Title: TG 49:1

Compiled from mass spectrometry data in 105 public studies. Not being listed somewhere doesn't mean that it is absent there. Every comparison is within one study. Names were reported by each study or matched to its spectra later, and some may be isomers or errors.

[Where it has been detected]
* blood plasma (Homo sapiens) | 17 studies
* liver (Mus musculus) | 7 studies
* blood serum (Homo sapiens) | 6 studies
* blood plasma (Mus musculus) | 6 studies
* blood plasma (Rattus norvegicus) | 4 studies
* subcutaneous adipose tissue (Homo sapiens) | 3 studies
* feces (Homo sapiens) | 3 studies
* cecal contents (Mus musculus) | 3 studies
* retina (Mus musculus) | 3 studies
* sciatic nerve (Mus musculus) | 3 studies
* cerebral cortex (Mus musculus) | 3 studies
* visceral adipose tissue (Homo sapiens) | 2 studies
* urine (Homo sapiens) | 2 studies
* Huh-7 Lok cells (Homo sapiens) | 2 studies
* liver (Homo sapiens) | 2 studies
* kidney (Mus musculus) | 2 studies
* basal ganglia (Mus musculus) | 2 studies
* cerebellum (Mus musculus) | 2 studies
* hippocampus (Mus musculus) | 2 studies
* hypothalamus (Mus musculus) | 2 studies
* medulla (Mus musculus) | 2 studies
* midbrain (Mus musculus) | 2 studies
* olfactory bulb (Mus musculus) | 2 studies
* pons (Mus musculus) | 2 studies
* thalamus (Mus musculus) | 2 studies
* heart (Mus musculus) | 2 studies
* eggs (Aedes albopictus) | 1 study
* bulb (Allium sativum) | 1 study
* blood plasma (Bos taurus) | 1 study
* uterine flush (Bos taurus) | 1 study
* follicular fluid (Bos taurus) | 1 study
* duodenum (Canis lupus familiaris) | 1 study
* ileum (Canis lupus familiaris) | 1 study
* head (Drosophila melanogaster) | 1 study
* fruit (Fragaria x ananassa) | 1 study
* MDA-MB-468 cells (Homo sapiens) | 1 study
* adipocytes (Homo sapiens) | 1 study
* Huh7 cells (Homo sapiens) | 1 study
* GSC 8-11 cells (Homo sapiens) | 1 study
* pancreatic cyst fluid (Homo sapiens) | 1 study
* skeletal muscle (Homo sapiens) | 1 study
* muscle (Homo sapiens) | 1 study
* cerebrospinal fluid (Homo sapiens) | 1 study
* K562 cells (Homo sapiens) | 1 study
* tongue (Homo sapiens) | 1 study
* CD4+ T cells (Homo sapiens) | 1 study
* breast milk (Homo sapiens) | 1 study
* jejunum lumen (Homo sapiens) | 1 study
* prostate (Homo sapiens) | 1 study
* 22Rv1 cells (Homo sapiens) | 1 study
* HCT116 cells (Homo sapiens) | 1 study
* thyroid (Homo sapiens) | 1 study
* aortic valve (Homo sapiens) | 1 study
* frontal cortex (Homo sapiens) | 1 study
* Hep3B cells (Homo sapiens) | 1 study
* HT-1080 cells (Homo sapiens) | 1 study
* leaf (Lactuca sativa) | 1 study
* fruit (Malus domestica) | 1 study
* juvenile whole animal (Metacarcinus magister) | 1 study
* proximal small intestine (Mus musculus) | 1 study
* distal small intestine (Mus musculus) | 1 study
* dorsal root ganglion (Mus musculus) | 1 study
* macrophages (Mus musculus) | 1 study
* skeletal muscle (Mus musculus) | 1 study
* cecum (Mus musculus) | 1 study
* cecum (Mus musculus with Bacteroides thetaiotaomicron) | 1 study
* lung airways (Mus musculus) | 1 study
* blood serum (Mus musculus) | 1 study
* blood serum (Mus musculus with Toxoplasma gondii) | 1 study
* inguinal adipose tissue (Mus musculus) | 1 study
* perigonadal adipose tissue (Mus musculus) | 1 study
* heart ventricle (Mus musculus) | 1 study
* MC38 tumor (Mus musculus) | 1 study
* visceral adipose tissue (Mus musculus) | 1 study
* feces (Mus musculus) | 1 study
* CD4+ T cells (Mus musculus) | 1 study
* portal vein plasma (Mus musculus) | 1 study
* leaf (Ocimum basilicum) | 1 study
* supraspinatus muscle (Rattus norvegicus) | 1 study
* distal colon (Rattus norvegicus) | 1 study
* colon (Rattus norvegicus) | 1 study
* intestinal neoplasm (Rattus norvegicus) | 1 study
* liver (Rattus norvegicus) | 1 study
* blood serum (Rattus norvegicus) | 1 study
* fruit (Solanum lycopersicum) | 1 study
* feces (microbial community with Homo sapiens) | 1 study

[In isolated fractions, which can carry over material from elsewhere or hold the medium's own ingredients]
* culture medium (Homo sapiens) | 1 study
* skeletal muscle, mitochondria (Homo sapiens) | 1 study
* frontal cortex, extracellular vesicles (Homo sapiens) | 1 study
* endothelial cells, extracellular vesicles (Mus musculus) | 1 study
* blood plasma, lipoprotein fractions (Mus musculus) | 1 study
* kidney cortex, mitochondria (Rattus norvegicus) | 1 study
* cultured cells, culture medium (Veillonella parvula) | 1 study

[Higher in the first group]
* calcific vs mildly diseased section — bicuspid aortic valve tissue from male patients with fibro-calcific aortic valve disease — 3.4× (n=4)
* diabetic (type 1 diabetes) vs non-diabetic — plasma of 36-week-old non-obese diabetic (NOD) mice — 2× (n=30)
* saturated fat diet (4 weeks) vs baseline — blood plasma from adult women — 2.7× (n=7)
* lauric acid-rich diet vs normal chow, both with vehicle — plasma of female mice with experimental autoimmune encephalomyelitis — 2× (n=9)
* after meal vs before meal, high-fat diet — blood plasma of rats fed a high-fat diet — 2× (n=10)
* streptozotocin-induced diabetes (16 weeks) vs non-diabetic vehicle — blood plasma of adult male FVB/NJ mice — 2.8× (n=6)
* fish oil vs no fish oil, both with AOM — colon of rats — 2× (n=3)
* fish oil vs no fish oil, without tumor — distal colon of rats — 1.9× (n=3)
* fish oil vs no fish oil, with tumor — distal colon of rats — 3.1× (n=3)
* exclusive enteral nutrition diet vs omnivore diet — stool of healthy adult volunteers — 4.1× (n=10)
* outer layer of 3D spheroid vs 2D monolayer — human HCT 116 colon carcinoma cells — 2.1× (n=4)
* PFOA vs vehicle — liver of male humanized PPARa mice — 2.6× (n=5)
* maternal high-fat diet vs maternal control diet, offspring on control diet — liver of adult male C57BL/6 mice — 5.4× (n=5)
* high-fat diet for mother and offspring vs control diet for both — liver of adult male C57BL/6 mice — 12× (n=4)
* high-fat diet for mother and offspring vs control diet for both, in macrophage Hif1a knockout — liver of adult male C57BL/6 mice — 8.1× (n=5)
* 60 days after rotator cuff tear vs before tear — left supraspinatus muscle of rats — 1.8× (n=5)
* high fat diet vs control diet — visceral adipose tissue of C57BL/6 mice bearing MC38 tumors — 1.6× (n=5)

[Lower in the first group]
* 1 month vs baseline on the Ornish diet — plasma of obese postmenopausal breast cancer survivors on the Ornish diet weight-loss program — 1.8× (n=10)
* 6 months vs baseline on the Ornish diet — plasma of obese postmenopausal breast cancer survivors on the Ornish diet weight-loss program — 2.1× (n=10)
* high-fat diet vs control diet, at 16 weeks — blood plasma of male C57BL/6 mice — 2.6× (n=10)
* high-fat diet vs control diet, at 24 weeks — blood plasma of male C57BL/6 mice — 2× (n=8)
* glial Ak1 knockdown vs control — heads of adult Drosophila melanogaster — 1.6× (n=3)
* oleic acid (24 h) vs basal medium, in wild-type PNPLA3 cells — human Hep3B cells expressing wild-type PNPLA3 — 1.9× (n=12)
* oleic acid (24 h) vs basal medium, in PNPLA3(I148M) cells — human Hep3B cells expressing PNPLA3(I148M) — 1.6× (n=12)
* macrophage Hif1a knockout vs wild type, maternal high-fat diet and control diet for offspring — liver of adult male C57BL/6 mice — 5.5× (n=5)
* house dust mite sensitization vs saline, filtered air — microdissected lung airways of adult male BALB/c mice — 1.6× (n=8)